EPB41L3 – Erythrocyte membrane protein band 4.1 like 3, Bos taurus

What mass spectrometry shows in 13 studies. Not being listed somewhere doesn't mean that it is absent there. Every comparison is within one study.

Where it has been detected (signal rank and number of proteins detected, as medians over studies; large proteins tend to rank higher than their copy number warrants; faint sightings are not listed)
arcuate nucleus | no. 98 of 4300 (1 study)
cerebral cortex | no. 140 of 1200 (1 study)
kidney | no. 520 of 5200 (1 study)
testis | no. 760 of 4400 (1 study)
anterior pituitary | no. 950 of 3800 (1 study)
granulosa cells | no. 1700 of 4100 (1 study)
MDBK cells | no. 2100 of 3100 (1 study)
rumen epithelium | no. 2100 of 3000 (1 study)
submandibular gland | no. 2100 of 3100 (1 study)
MDBK cells (Bos taurus with Caprine alphaherpesvirus 1) | no. 2200 of 3100 (1 study)

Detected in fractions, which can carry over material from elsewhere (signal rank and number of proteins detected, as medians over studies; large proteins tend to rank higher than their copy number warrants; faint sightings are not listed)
rod outer segments, membranes | no. 840 of 2900 (1 study)
heart, mitochondria | no. 1000 of 3500 (1 study)

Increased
conventional differentiation medium vs undifferentiated myoblasts in myoblast medium [primary bovine myoblast lines derived from skeletal muscle and expanded in culture]: 2.3x (n=2)

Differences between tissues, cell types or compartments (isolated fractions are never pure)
outer cortex region 1 vs outer cortex region 2 [insoluble fraction of lens cortex fiber cells from bovine lenses]: 3.1x higher (n=4)